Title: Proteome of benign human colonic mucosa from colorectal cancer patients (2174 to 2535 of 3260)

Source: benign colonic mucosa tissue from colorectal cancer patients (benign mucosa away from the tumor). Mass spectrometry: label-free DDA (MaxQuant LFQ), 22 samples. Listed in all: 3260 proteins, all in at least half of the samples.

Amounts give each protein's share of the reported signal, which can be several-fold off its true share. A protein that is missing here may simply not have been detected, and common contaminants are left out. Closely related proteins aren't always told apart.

PSMD10 (26S proteasome non-ATPase regulatory subunit 10) [O75832]: 34 ppm; ESRP2 (Epithelial splicing regulatory protein 2) [Q9H6T0]: 34 ppm; JPT2 (Jupiter microtubule associated homolog 2) [Q9H910]: 34 ppm; SPAG9 (C-Jun-amino-terminal kinase-interacting protein 4) [O60271]: 34 ppm; RAB18 (Ras-related protein Rab-18) [Q9NP72]: 34 ppm; USP15 (Ubiquitin carboxyl-terminal hydrolase 15) [Q9Y4E8]: 34 ppm; NPTN (Neuroplastin) [Q9Y639]: 34 ppm; NUP205 (Nuclear pore complex protein Nup205) [Q92621]: 34 ppm; GDPD3 (Lysophospholipase D GDPD3) [Q7L5L3]: 34 ppm; MTA2 (Metastasis-associated protein MTA2) [O94776]: 34 ppm; CRAT (Carnitine O-acetyltransferase) [P43155]: 34 ppm; STAM2 (Signal transducing adapter molecule 2) [O75886]: 34 ppm; SNW1 (SNW domain-containing protein 1) [Q13573]: 34 ppm; B4E2F9 (cDNA FLJ57038, highly similar to Filamin-A): 34 ppm; PDCD5 (Programmed cell death protein 5) [O14737]: 34 ppm; TBL1XR1 (F-box-like/WD repeat-containing protein TBL1XR1) [Q9BZK7]: 34 ppm; MAPK13 (Mitogen-activated protein kinase 13) [O15264]: 33 ppm; GNAO1 (Guanine nucleotide-binding protein G(o) subunit alpha) [P09471]: 33 ppm; SCYL1 (N-terminal kinase-like protein) [Q96KG9]: 33 ppm; IBA57 (Iron-sulfur cluster assembly factor IBA57, mitochondrial) [Q5T440]: 33 ppm.
NUDT19 (Acyl-coenzyme A diphosphatase NUDT19) [A8MXV4]: 33 ppm; LPCAT2 (Lysophosphatidylcholine acyltransferase 2) [Q7L5N7]: 33 ppm; RNF213 (E3 ubiquitin-protein ligase RNF213) [Q63HN8]: 33 ppm; COLGALT1 (Procollagen galactosyltransferase 1) [Q8NBJ5]: 33 ppm; RTCA (RNA 3'-terminal phosphate cyclase) [O00442]: 33 ppm; DAG1 (Dystroglycan 1) [Q14118]: 33 ppm; BCL2L13 (Bcl-2-like protein 13) [Q9BXK5]: 33 ppm; MUC5B (Mucin-5B) [Q9HC84]: 33 ppm; SEPTIN6 (Septin-6) [Q14141]: 33 ppm; GNB4 (Guanine nucleotide-binding protein subunit beta-4) [Q9HAV0]: 33 ppm; HECTD3 (E3 ubiquitin-protein ligase HECTD3) [Q5T447]: 33 ppm; UCHL5 (Ubiquitin carboxyl-terminal hydrolase isozyme L5) [Q9Y5K5]: 32 ppm; HMBS (Porphobilinogen deaminase) [P08397]: 32 ppm; AKR1D1 (Aldo-keto reductase family 1 member D1) [P51857]: 32 ppm; PIN1 (Peptidyl-prolyl cis-trans isomerase NIMA-interacting 1) [Q13526]: 32 ppm; LSR (Lipolysis-stimulated lipoprotein receptor) [Q86X29]: 32 ppm; NDUFA2 (NADH dehydrogenase [ubiquinone] 1 alpha subcomplex subunit 2) [O43678]: 32 ppm; GALNT4 (Polypeptide N-acetylgalactosaminyltransferase 4) [Q8N4A0]: 32 ppm; CLUH (Clustered mitochondria protein homolog) [O75153]: 32 ppm; MRPL53 (Large ribosomal subunit protein mL53) [Q96EL3]: 32 ppm.
HGS (Hepatocyte growth factor-regulated tyrosine kinase substrate) [O14964]: 32 ppm; COL3A1 (Collagen alpha-1(III) chain) [P02461]: 32 ppm; CTNNA2 (Catenin alpha-2) [P26232]: 32 ppm; YLPM1 (YLP motif-containing protein 1) [P49750]: 32 ppm; TRA2A (Transformer-2 protein homolog alpha) [Q13595]: 32 ppm; SCYL2 (SCY1-like protein 2) [Q6P3W7]: 32 ppm; KPNA1 (Importin subunit alpha-5) [P52294]: 32 ppm; MRPL46 (Large ribosomal subunit protein mL46) [Q9H2W6]: 32 ppm; BAG6 (Large proline-rich protein BAG6) [P46379]: 32 ppm; SCRN1 (Secernin-1) [Q12765]: 32 ppm; NDUFC2/NDUFC2-KCTD14 (NADH dehydrogenase [ubiquinone] 1 subunit C2) [O95298]: 32 ppm; PABPN1 (Polyadenylate-binding protein 2) [Q86U42]: 32 ppm; CPSF1 (Cleavage and polyadenylation specificity factor subunit 1) [Q10570]: 31 ppm; FADD (FAS-associated death domain protein) [Q13158]: 31 ppm; PPP1CC (Serine/threonine-protein phosphatase PP1-gamma catalytic subunit) [P36873]: 31 ppm; MRPL13 (Large ribosomal subunit protein uL13m) [Q9BYD1]: 31 ppm; C8B (Complement component C8 beta chain) [P07358]: 31 ppm; NEXN (Nexilin) [Q0ZGT2]: 31 ppm; MOB1A/MOB1B (MOB kinase activator 1A) [Q9H8S9]: 31 ppm; VPS37B (Vacuolar protein sorting-associated protein 37B) [Q9H9H4]: 31 ppm.
IGF2BP2 (Insulin-like growth factor 2 mRNA-binding protein 2) [Q9Y6M1]: 31 ppm; AAAS (Aladin) [Q9NRG9]: 31 ppm; NADSYN1 (Glutamine-dependent NAD(+) synthetase) [Q6IA69]: 31 ppm; EPB41 (Protein 4.1) [P11171]: 31 ppm; SORBS3 (Vinexin) [O60504]: 31 ppm; MIX23 (Protein MIX23) [Q4VC31]: 31 ppm; EDF1 (Endothelial differentiation-related factor 1) [O60869]: 31 ppm; SRSF9 (Serine/arginine-rich splicing factor 9) [Q13242]: 31 ppm; RDH11 (Retinol dehydrogenase 11) [Q8TC12]: 31 ppm; THEM6 (Protein THEM6) [Q8WUY1]: 31 ppm; COA3 (Cytochrome c oxidase assembly factor 3 homolog, mitochondrial) [Q9Y2R0]: 31 ppm; RIDA (2-iminobutanoate/2-iminopropanoate deaminase) [P52758]: 31 ppm; PCNP (PEST proteolytic signal-containing nuclear protein) [Q8WW12]: 30 ppm; SNRPC (U1 small nuclear ribonucleoprotein C) [P09234]: 30 ppm; LARP1 (La-related protein 1) [Q6PKG0]: 30 ppm; STAT5B (Signal transducer and activator of transcription 5B) [P51692]: 30 ppm; SART3 (Spliceosome associated factor 3, U4/U6 recycling protein) [Q15020]: 30 ppm; GRSF1 (G-rich sequence factor 1) [Q12849]: 30 ppm; PM20D2 (Xaa-Arg dipeptidase) [Q8IYS1]: 30 ppm; PPP6C (Serine/threonine-protein phosphatase 6 catalytic subunit) [O00743]: 30 ppm.
COMTD1 (Catechol O-methyltransferase domain-containing protein 1) [Q86VU5]: 30 ppm; TTC1 (Tetratricopeptide repeat protein 1) [Q99614]: 30 ppm; TOM1L2 (TOM1-like protein 2) [Q6ZVM7]: 30 ppm; HMOX1 (Heme oxygenase 1) [P09601]: 30 ppm; ATP6V1C1 (V-type proton ATPase subunit C 1) [P21283]: 30 ppm; COG3 (Conserved oligomeric Golgi complex subunit 3) [Q96JB2]: 30 ppm; CHID1 (Chitinase domain-containing protein 1) [E9PPA0]: 30 ppm; MRPS18B (Small ribosomal subunit protein mS40) [Q9Y676]: 30 ppm; ALDH4A1 (Delta-1-pyrroline-5-carboxylate dehydrogenase, mitochondrial) [P30038]: 30 ppm; CUL5 (Cullin-5) [Q93034]: 30 ppm; C8A (Complement component C8 alpha chain) [P07357]: 30 ppm; PRPF40A (Pre-mRNA-processing factor 40 homolog A) [O75400]: 30 ppm; USH1C (Harmonin) [Q9Y6N9]: 30 ppm; AIP (peptidylprolyl isomerase) [B7SBB1]: 30 ppm; GLYR1 (Cytokine-like nuclear factor N-PAC) [Q49A26]: 30 ppm; NQO1 (NAD(P)H dehydrogenase [quinone] 1) [P15559]: 30 ppm; STIM1 (Stromal interaction molecule 1) [Q13586]: 30 ppm; CASP3 (Caspase-3) [P42574]: 30 ppm; DDX42 (ATP-dependent RNA helicase DDX42) [Q86XP3]: 30 ppm; PRKCA (Protein kinase C alpha type) [P17252]: 30 ppm.
MYG1 (MYG1 exonuclease) [Q9HB07]: 30 ppm; CNOT1 (CCR4-NOT transcription complex subunit 1) [A5YKK6]: 30 ppm; SH3GL1 (Endophilin-A2) [Q99961]: 30 ppm; SYNM (Synemin) [O15061]: 30 ppm; SNX4 (Sorting nexin-4) [O95219]: 30 ppm; PDHX (Pyruvate dehydrogenase protein X component, mitochondrial) [O00330]: 30 ppm; GALNT12 (Polypeptide N-acetylgalactosaminyltransferase 12) [Q8IXK2]: 30 ppm; SEC63 (Translocation protein SEC63 homolog) [Q9UGP8]: 30 ppm; POLR2E (DNA-directed RNA polymerases I, II, and III subunit RPABC1) [P19388]: 30 ppm; COG2 (Conserved oligomeric Golgi complex subunit 2) [Q14746]: 29 ppm; DHTKD1 (2-oxoadipate dehydrogenase complex component E1) [Q96HY7]: 29 ppm; GOLGA2 (Golgin subfamily A member 2) [Q08379]: 29 ppm; SYNE2 (Nesprin-2) [Q8WXH0]: 29 ppm; CRYM (Ketimine reductase mu-crystallin) [Q14894]: 29 ppm; PGAM5 (Serine/threonine-protein phosphatase PGAM5, mitochondrial) [Q96HS1]: 29 ppm; ITIH3 (Inter-alpha-trypsin inhibitor heavy chain H3) [Q06033]: 29 ppm; EXOC1 (Exocyst complex component 1) [Q9NV70]: 29 ppm; DCTN3 (Dynactin subunit 3) [O75935]: 29 ppm; MFAP5 (Microfibrillar-associated protein 5) [Q13361]: 29 ppm; SNRPA (U1 small nuclear ribonucleoprotein A) [P09012]: 29 ppm.
OCIAD2 (OCIA domain-containing protein 2) [Q56VL3]: 29 ppm; YES1 (Tyrosine-protein kinase Yes) [P07947]: 29 ppm; PNN (Pinin) [Q9H307]: 29 ppm; WASL (Actin nucleation-promoting factor WASL) [O00401]: 29 ppm; STK39 (STE20/SPS1-related proline-alanine-rich protein kinase) [Q9UEW8]: 29 ppm; GIPC2 (PDZ domain-containing protein GIPC2) [Q8TF65]: 29 ppm; MCM4 (DNA replication licensing factor MCM4) [P33991]: 29 ppm; POLDIP2 (Polymerase delta-interacting protein 2) [Q9Y2S7]: 29 ppm; CCS (Copper chaperone for superoxide dismutase) [O14618]: 29 ppm; TOR1AIP1 (Torsin-1A-interacting protein 1) [Q5JTV8]: 29 ppm; PPIF (Peptidyl-prolyl cis-trans isomerase F, mitochondrial) [P30405]: 29 ppm; TMED5 (Transmembrane emp24 domain-containing protein 5) [Q9Y3A6]: 29 ppm; RBM4 (RNA-binding protein 4) [Q9BWF3]: 29 ppm; RER1 (Protein RER1) [O15258]: 29 ppm; CTBP2 (C-terminal-binding protein 2) [P56545]: 29 ppm; DNAJC9 (DnaJ homolog subfamily C member 9) [Q8WXX5]: 29 ppm; RDH13 (Retinol dehydrogenase 13) [Q8NBN7]: 29 ppm; WASHC2C (WASH complex subunit 2C) [Q9Y4E1]: 29 ppm; ARFGAP2 (ADP-ribosylation factor GTPase-activating protein 2) [Q8N6H7]: 29 ppm; SEPHS2 (Selenide, water dikinase 2) [Q99611]: 29 ppm.
IL16 (Pro-interleukin-16) [Q14005]: 29 ppm; FERMT1 (Fermitin family homolog 1) [Q9BQL6]: 29 ppm; MRPL45 (Large ribosomal subunit protein mL45) [Q9BRJ2]: 29 ppm; HPR (Haptoglobin-related protein) [P00739]: 29 ppm; NPEPL1 (Probable aminopeptidase NPEPL1) [Q8NDH3]: 29 ppm; HACD3 (Very-long-chain (3R)-3-hydroxyacyl-CoA dehydratase 3) [Q9P035]: 29 ppm; RAE1 (mRNA export factor RAE1) [P78406]: 28 ppm; CTSH (Pro-cathepsin H) [P09668]: 28 ppm; DYNC1LI1 (Cytoplasmic dynein 1 light intermediate chain 1) [Q9Y6G9]: 28 ppm; PQBP1 (Polyglutamine-binding protein 1) [O60828]: 28 ppm; DDI2 (Protein DDI1 homolog 2) [Q5TDH0]: 28 ppm; CIB1 (Calcium and integrin-binding protein 1) [Q99828]: 28 ppm; MAPK14 (Mitogen-activated protein kinase 14) [Q16539]: 28 ppm; WBP11 (WW domain-binding protein 11) [Q9Y2W2]: 28 ppm; RCN2 (Reticulocalbin-2) [Q14257]: 28 ppm; STX7 (Syntaxin-7) [O15400]: 28 ppm; RAB35 (Ras-related protein Rab-35) [Q15286]: 28 ppm; SH3BGRL2 (SH3 domain-binding glutamic acid-rich-like protein 2) [Q9UJC5]: 28 ppm; PPP5C (Serine/threonine-protein phosphatase 5) [P53041]: 28 ppm; NAT1 (Arylamine N-acetyltransferase 1) [P18440]: 28 ppm.
CPOX (Oxygen-dependent coproporphyrinogen-III oxidase, mitochondrial) [P36551]: 28 ppm; POLR2H (DNA-directed RNA polymerases I, II, and III subunit RPABC3) [P52434]: 28 ppm; RNPS1 (RNA-binding protein with serine-rich domain 1) [Q15287]: 28 ppm; FIP1L1 (Pre-mRNA 3'-end-processing factor FIP1) [Q6UN15]: 28 ppm; MRPL1 (Large ribosomal subunit protein uL1m) [Q9BYD6]: 28 ppm; DDX39A (ATP-dependent RNA helicase DDX39A) [O00148]: 28 ppm; OVCA2 (Esterase OVCA2) [Q8WZ82]: 28 ppm; ARPIN (Arpin) [Q7Z6K5]: 28 ppm; ALDH1L2 (Mitochondrial 10-formyltetrahydrofolate dehydrogenase) [Q3SY69]: 28 ppm; GCA (Grancalcin) [P28676]: 28 ppm; PLGRKT (Plasminogen receptor (KT)) [Q9HBL7]: 28 ppm; METAP2 (Methionine aminopeptidase 2) [P50579]: 28 ppm; EPS15 (Epidermal growth factor receptor substrate 15) [P42566]: 28 ppm; SPCS3 (Signal peptidase complex subunit 3) [P61009]: 28 ppm; PRPF31 (U4/U6 small nuclear ribonucleoprotein Prp31) [Q8WWY3]: 28 ppm; EFL1 (Elongation factor-like GTPase 1) [Q7Z2Z2]: 28 ppm; PPCS (Phosphopantothenate--cysteine ligase) [Q9HAB8]: 28 ppm; PTP4A2 (Protein tyrosine phosphatase type IVA 2) [Q12974]: 27 ppm; SPTLC1 (Serine palmitoyltransferase 1) [O15269]: 27 ppm; TMT1B (Thiol S-methyltransferase TMT1B) [Q6UX53]: 27 ppm.
SNCA (Alpha-synuclein) [P37840]: 27 ppm; MRPS27 (Small ribosomal subunit protein mS27) [Q92552]: 27 ppm; TCERG1 (Transcription elongation regulator 1) [O14776]: 27 ppm; PFDN6 (Prefoldin subunit 6) [O15212]: 27 ppm; MRPL49 (Large ribosomal subunit protein mL49) [Q13405]: 27 ppm; PTPN1 (Tyrosine-protein phosphatase non-receptor type 1) [P18031]: 27 ppm; DCTN4 (Dynactin subunit 4) [Q9UJW0]: 27 ppm; TUBB4A (Tubulin beta-4A chain) [P04350]: 27 ppm; ITGA3 (Integrin alpha-3) [P26006]: 27 ppm; WDR82 (WD repeat-containing protein 82) [Q6UXN9]: 27 ppm; VAMP8 (Vesicle-associated membrane protein 8) [Q9BV40]: 27 ppm; RBM10 (RNA-binding protein 10) [P98175]: 27 ppm; PSMB5 (Proteasome subunit beta type-5) [P28074]: 27 ppm; ENSA (Alpha-endosulfine) [O43768]: 27 ppm; FKBP11 (Peptidyl-prolyl cis-trans isomerase FKBP11) [Q9NYL4]: 27 ppm; PLOD3 (Multifunctional procollagen lysine hydroxylase and glycosyltransferase LH3) [O60568]: 27 ppm; DDC (Aromatic-L-amino-acid decarboxylase) [P20711]: 27 ppm; GMFG (Glia maturation factor gamma) [O60234]: 27 ppm; UFSP2 (Ufm1-specific protease 2) [Q9NUQ7]: 27 ppm; MRPL10 (Large ribosomal subunit protein uL10m) [Q7Z7H8]: 27 ppm.
ADRM1 (Proteasomal ubiquitin receptor ADRM1) [Q16186]: 27 ppm; PGP (Glycerol-3-phosphate phosphatase) [A6NDG6]: 27 ppm; TP53I11 (Tumor protein p53-inducible protein 11) [E9PIK4]: 27 ppm; TOMM6 (Mitochondrial import receptor subunit TOM6 homolog) [Q96B49]: 26 ppm; A0A0X9T7V9 (GCT-A4 light chain variable region): 26 ppm; COQ8A (Atypical kinase COQ8A, mitochondrial) [Q8NI60]: 26 ppm; MICOS13 (MICOS complex subunit MIC13) [Q5XKP0]: 26 ppm; CYP2S1 (Cytochrome P450 2S1) [Q96SQ9]: 26 ppm; CNNM4 (Metal transporter CNNM4) [Q6P4Q7]: 26 ppm; VAC14 (Protein VAC14 homolog) [Q08AM6]: 26 ppm; GUCA2A (Guanylin) [Q02747]: 26 ppm; MRPS7 (Small ribosomal subunit protein uS7m) [Q9Y2R9]: 26 ppm; PRCP (Lysosomal Pro-X carboxypeptidase) [P42785]: 26 ppm; SRSF11 (Serine/arginine-rich splicing factor 11) [Q05519]: 26 ppm; TBXAS1 (Thromboxane-A synthase) [P24557]: 26 ppm; GATM (Glycine amidinotransferase, mitochondrial) [P50440]: 26 ppm; SCPEP1 (Retinoid-inducible serine carboxypeptidase) [Q9HB40]: 26 ppm; SEL1L (Protein sel-1 homolog 1) [Q9UBV2]: 26 ppm; DPM1 (Dolichol-phosphate mannosyltransferase subunit 1) [O60762]: 26 ppm; ATP6V0A1 (V-type proton ATPase 116 kDa subunit a 1) [Q93050]: 26 ppm.
TNPO3 (Transportin-3) [Q9Y5L0]: 26 ppm; APOC2 (Apolipoprotein C-II) [P02655]: 26 ppm; TXN2 (Thioredoxin, mitochondrial) [Q99757]: 26 ppm; GIMAP4 (GTPase IMAP family member 4) [Q9NUV9]: 26 ppm; TRIP10 (Cdc42-interacting protein 4) [Q15642]: 26 ppm; NCLN (BOS complex subunit NCLN) [Q969V3]: 26 ppm; NAAA (N-acylethanolamine-hydrolyzing acid amidase) [Q02083]: 26 ppm; PAXX (Protein PAXX) [Q9BUH6]: 26 ppm; PPIL3 (Peptidyl-prolyl cis-trans isomerase-like 3) [Q9H2H8]: 26 ppm; FAAH (Fatty-acid amide hydrolase 1) [O00519]: 26 ppm; OSGEP (tRNA N6-adenosine threonylcarbamoyltransferase) [Q9NPF4]: 25 ppm; MPRIP (Myosin phosphatase Rho-interacting protein) [B9EGI2]: 25 ppm; SYNGR2 (Synaptogyrin-2) [O43760]: 25 ppm; FNTA (Protein farnesyltransferase/geranylgeranyltransferase type-1 subunit alpha) [P49354]: 25 ppm; MAGT1 (Dolichyl-diphosphooligosaccharide--protein glycosyltransferase subunit MAGT1) [Q9H0U3]: 25 ppm; AHCYL1 (S-adenosylhomocysteine hydrolase-like protein 1) [O43865]: 25 ppm; PAWR (PRKC apoptosis WT1 regulator protein) [Q96IZ0]: 25 ppm; FAM3C (Protein FAM3C) [Q92520]: 25 ppm; SUPT5H (Transcription elongation factor SPT5) [O00267]: 25 ppm; HS1BP3 (HCLS1-binding protein 3) [Q53T59]: 25 ppm.
CARS2 (Probable cysteine--tRNA ligase, mitochondrial) [Q9HA77]: 25 ppm; MRPS35 (Small ribosomal subunit protein mS35) [P82673]: 25 ppm; CRELD2 (Protein disulfide isomerase CRELD2) [Q6UXH1]: 25 ppm; FTO (Alpha-ketoglutarate-dependent dioxygenase FTO) [Q9C0B1]: 25 ppm; MAN1A1 (Mannosyl-oligosaccharide 1,2-alpha-mannosidase IA) [P33908]: 25 ppm; CD47 (Leukocyte surface antigen CD47) [Q08722]: 25 ppm; C6 (Complement component C6) [P13671]: 25 ppm; BPHL (Serine hydrolase BPHL) [Q86WA6]: 25 ppm; UBXN4 (UBX domain-containing protein 4) [Q92575]: 25 ppm; CD5L (CD5 antigen-like) [O43866]: 25 ppm; MAP7 (Ensconsin) [Q14244]: 25 ppm; MRPL38 (Large ribosomal subunit protein mL38) [Q96DV4]: 25 ppm; TNS3 (Tensin-3) [Q68CZ2]: 25 ppm; LEMD2 (LEM domain-containing protein 2) [Q8NC56]: 25 ppm; CTPS2 (CTP synthase 2) [Q9NRF8]: 25 ppm; EXOC4 (Exocyst complex component 4) [Q96A65]: 25 ppm; IGBP1 (Immunoglobulin-binding protein 1) [P78318]: 25 ppm; MMS19 (MMS19 nucleotide excision repair protein homolog) [Q96T76]: 25 ppm; PTGS1 (Prostaglandin G/H synthase 1) [P23219]: 25 ppm; YKT6 (Synaptobrevin homolog YKT6) [O15498]: 25 ppm.
NUBPL (Iron-sulfur cluster transfer protein NUBPL) [Q8TB37]: 25 ppm; BACC1 (BPTF-associated chromatin complex component 1) [Q8IXM2]: 25 ppm; NUMB (Protein numb homolog) [P49757]: 25 ppm; ACAD8 (Isobutyryl-CoA dehydrogenase, mitochondrial) [Q9UKU7]: 25 ppm; FN3K (Fructosamine-3-kinase) [Q9H479]: 25 ppm; SF3B5 (Splicing factor 3B subunit 5) [Q9BWJ5]: 24 ppm; NUDT4B/NUDT4 (Diphosphoinositol polyphosphate phosphohydrolase NUDT4B) [A0A024RBG1]: 24 ppm; NDUFAF2 (NADH dehydrogenase [ubiquinone] 1 alpha subcomplex assembly factor 2) [Q8N183]: 24 ppm; NDUFV3 (NADH dehydrogenase [ubiquinone] flavoprotein 3, mitochondrial) [P56181]: 24 ppm; POLR2A (DNA-directed RNA polymerase II subunit RPB1) [P24928]: 24 ppm; CISD2 (CDGSH iron-sulfur domain-containing protein 2) [Q8N5K1]: 24 ppm; MACF1 (Microtubule actin crosslinking factor 1) [H3BPE1]: 24 ppm; PSIP1 (PC4 and SFRS1-interacting protein) [O75475]: 24 ppm; KIAA1217 (Sickle tail protein homolog) [Q5T5P2]: 24 ppm; SUOX (Sulfite oxidase, mitochondrial) [P51687]: 24 ppm; THOP1 (Thimet oligopeptidase) [P52888]: 24 ppm; MCM5 (DNA replication licensing factor MCM5) [P33992]: 24 ppm; ARMC1 (Armadillo repeat-containing protein 1) [Q9NVT9]: 24 ppm; COPS5 (COP9 signalosome complex subunit 5) [Q92905]: 24 ppm; MPC2 (Mitochondrial pyruvate carrier 2) [O95563]: 24 ppm.
ABLIM1 (Actin-binding LIM protein 1) [O14639]: 24 ppm; IDI1 (Isopentenyl-diphosphate Delta-isomerase 1) [Q13907]: 24 ppm; CFHR1 (Complement factor H-related protein 1) [Q03591]: 24 ppm; VPS4A (Vacuolar protein sorting-associated protein 4A) [Q9UN37]: 24 ppm; PSME3 (Proteasome activator complex subunit 3) [P61289]: 24 ppm; P4HA2 (Prolyl 4-hydroxylase subunit alpha-2) [O15460]: 24 ppm; KIAA1033 (KIAA1033 protein) [B7ZKT9]: 24 ppm; CSTF2 (Cleavage stimulation factor subunit 2) [P33240]: 24 ppm; LRPAP1 (Alpha-2-macroglobulin receptor-associated protein) [P30533]: 24 ppm; RPIA (Ribose-5-phosphate isomerase) [P49247]: 24 ppm; ATAD1 (Outer mitochondrial transmembrane helix translocase) [Q8NBU5]: 24 ppm; SNRPB2 (U2 small nuclear ribonucleoprotein B'') [P08579]: 24 ppm; USP39 (Ubiquitin carboxyl-terminal hydrolase 39) [Q53GS9]: 24 ppm; C8orf82 (UPF0598 protein C8orf82) [Q6P1X6]: 24 ppm; SYMPK (Symplekin) [Q92797]: 24 ppm; NDUFA4 (Cytochrome c oxidase subunit NDUFA4) [O00483]: 24 ppm; SMU1 (WD40 repeat-containing protein SMU1) [Q2TAY7]: 24 ppm; UBE2D3/UBE2D2 (Ubiquitin-conjugating enzyme E2 D3) [P61077]: 24 ppm; DDX21 (Nucleolar RNA helicase 2) [Q9NR30]: 24 ppm; C1QA (Complement C1q subcomponent subunit A) [P02745]: 24 ppm.
FECH (Ferrochelatase, mitochondrial) [P22830]: 24 ppm; PRPS1 (Ribose-phosphate pyrophosphokinase 1) [P60891]: 24 ppm; NUP50 (Nuclear pore complex protein Nup50) [Q9UKX7]: 24 ppm; RBBP9 (Serine hydrolase RBBP9) [O75884]: 24 ppm; RABL6 (Rab-like protein 6) [Q3YEC7]: 24 ppm; THYN1 (Thymocyte nuclear protein 1) [Q9P016]: 24 ppm; PCOLCE (Procollagen C-endopeptidase enhancer 1) [Q15113]: 24 ppm; CD163L1 (Scavenger receptor cysteine-rich type 1 protein M160) [Q9NR16]: 24 ppm; MRPL41 (Large ribosomal subunit protein mL41) [Q8IXM3]: 23 ppm; MRPS9 (Small ribosomal subunit protein uS9m) [P82933]: 23 ppm; EIF2B3 (Translation initiation factor eIF2B subunit gamma) [Q9NR50]: 23 ppm; KLKB1 (Plasma kallikrein) [P03952]: 23 ppm; VPS16 (Vacuolar protein sorting-associated protein 16 homolog) [Q9H269]: 23 ppm; NUP214 (Nuclear pore complex protein Nup214) [P35658]: 23 ppm; PHF5A (PHD finger-like domain-containing protein 5A) [Q7RTV0]: 23 ppm; LACTB2 (Endoribonuclease LACTB2) [Q53H82]: 23 ppm; HAT1 (Histone acetyltransferase type B catalytic subunit) [O14929]: 23 ppm; VWA8 (von Willebrand factor A domain-containing protein 8) [A3KMH1]: 23 ppm; RBM12 (RNA-binding protein 12) [Q9NTZ6]: 23 ppm; UBAP2L (Ubiquitin-associated protein 2-like) [Q14157]: 23 ppm.
BRCC3 (Lys-63-specific deubiquitinase BRCC36) [P46736]: 23 ppm; UBQLN4 (Ubiquilin-4) [Q9NRR5]: 23 ppm; CDK11B (Cyclin-dependent kinase 11B) [P21127]: 23 ppm; MRPL11 (Large ribosomal subunit protein uL11m) [Q9Y3B7]: 23 ppm; EPS15L1 (Epidermal growth factor receptor substrate 15-like 1) [Q9UBC2]: 23 ppm; LPXN (Leupaxin) [O60711]: 23 ppm; DDX60 (Probable ATP-dependent RNA helicase DDX60) [Q8IY21]: 23 ppm; IPO4 (Importin-4) [Q8TEX9]: 23 ppm; MECP2 (Methyl-CpG-binding protein 2) [P51608]: 23 ppm; BTF3L4 (Transcription factor BTF3 homolog 4) [Q96K17]: 23 ppm; SCRN2 (Secernin-2) [Q96FV2]: 23 ppm; FCGRT (IgG receptor FcRn large subunit p51) [P55899]: 23 ppm; BRK1 (Protein BRICK1) [Q8WUW1]: 23 ppm; MATN2 (Matrilin-2) [O00339]: 23 ppm; FNDC3A (Fibronectin type-III domain-containing protein 3A) [Q9Y2H6]: 23 ppm; DAB2 (Disabled homolog 2) [P98082]: 23 ppm; GYS1 (Glycogen [starch] synthase, muscle) [P13807]: 23 ppm; OAS1 (2'-5'-oligoadenylate synthase 1) [P00973]: 23 ppm; TMEM33 (Transmembrane protein 33) [P57088]: 23 ppm; GALNT2 (Polypeptide N-acetylgalactosaminyltransferase 2) [Q10471]: 23 ppm.
MRC1 (Macrophage mannose receptor 1) [P22897]: 22 ppm; VBP1 (Prefoldin subunit 3) [P61758]: 22 ppm; RAD21 (Double-strand-break repair protein rad21 homolog) [O60216]: 22 ppm; VPS51 (Vacuolar protein sorting-associated protein 51 homolog) [Q9UID3]: 22 ppm; AP2S1 (AP-2 complex subunit sigma) [P53680]: 22 ppm; ARFGEF1 (Brefeldin A-inhibited guanine nucleotide-exchange protein 1) [Q9Y6D6]: 22 ppm; EIF2AK2 (Interferon-induced, double-stranded RNA-activated protein kinase) [P19525]: 22 ppm; LSM4 (U6 snRNA-associated Sm-like protein LSm4) [Q9Y4Z0]: 22 ppm; HSD17B8 ((3R)-3-hydroxyacyl-CoA dehydrogenase) [Q92506]: 22 ppm; NHSL3 (NHS-like protein 3) [Q9P206]: 22 ppm; HEL-176 (Epididymis luminal protein 176) [V9HVZ7]: 22 ppm; DFFA (DNA fragmentation factor subunit alpha) [O00273]: 22 ppm; RUFY1 (RUN and FYVE domain-containing protein 1) [Q96T51]: 22 ppm; PTPRF (Receptor-type tyrosine-protein phosphatase F) [P10586]: 22 ppm; CDC42BPB (Serine/threonine-protein kinase MRCK beta) [Q9Y5S2]: 22 ppm; MCM6 (DNA replication licensing factor MCM6) [Q14566]: 22 ppm; MEMO1 (Protein MEMO1) [Q9Y316]: 22 ppm; UFD1 (Ubiquitin recognition factor in ER-associated degradation protein 1) [Q92890]: 22 ppm; SLC27A3 (Long-chain fatty acid transport protein 3) [Q5K4L6]: 22 ppm; MRPL54 (Large ribosomal subunit protein mL54) [Q6P161]: 22 ppm.
SEC24B (Protein transport protein Sec24B) [O95487]: 22 ppm; DNAJC13 (DnaJ homolog subfamily C member 13) [O75165]: 22 ppm.